WNK1 – Serine/threonine-protein kinase WNK1 in Arabidopsis thaliana [Q9CAV6]

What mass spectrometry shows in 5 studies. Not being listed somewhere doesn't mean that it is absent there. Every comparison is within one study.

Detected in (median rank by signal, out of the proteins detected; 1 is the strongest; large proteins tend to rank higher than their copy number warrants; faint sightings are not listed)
* dry seed  no. 500 of 2800 (1 study)
* whole plant  no. 7000 of 10000 (1 study)

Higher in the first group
* seeds of Arabidopsis thaliana accession Col-0; imbibed (48 h) vs after-ripened seeds, monosomal fraction: 8.7x (n=3)

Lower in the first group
* Arabidopsis thaliana Col-0 plants; carbon starvation vs control with carbon: quantified only in control (n=4)

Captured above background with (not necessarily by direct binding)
* streptavidin pull-downs of biotinylated proteins from 4-day-old Arabidopsis thaliana seedlings; PNET1-TurboID pull-down vs wild type: quantified only in PNET1-TurboID (n=2)